# Xenopus laevis ldhb.S – L-lactate dehydrogenase

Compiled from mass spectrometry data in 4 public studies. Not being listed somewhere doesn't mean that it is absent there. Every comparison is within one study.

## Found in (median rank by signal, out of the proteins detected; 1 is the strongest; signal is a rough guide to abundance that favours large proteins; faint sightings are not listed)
oocytes — #24 of 5100 (1 study)
D11 blastomere — #11 of 430 (1 study)
blastomeres — #10 of 100 (1 study)
animal cap blastomeres — #33 of 740 (1 study)

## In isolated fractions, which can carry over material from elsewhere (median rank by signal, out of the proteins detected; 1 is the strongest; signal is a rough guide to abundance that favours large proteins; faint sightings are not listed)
D11 blastomere, aspirated subcellular portion — #23 of 1200 (1 study)